**Neurospora crassa NCU11371 – COBW domain-containing protein 1 [A7UX46]**

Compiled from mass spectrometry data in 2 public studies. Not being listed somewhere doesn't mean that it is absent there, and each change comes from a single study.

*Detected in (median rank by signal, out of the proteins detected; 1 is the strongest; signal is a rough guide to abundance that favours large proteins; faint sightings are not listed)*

conidia — rank 1300 of 3600 (1 study)
mycelium — rank 1500 of 3600 (1 study)
cultured cells — rank 2400 of 3600 (1 study)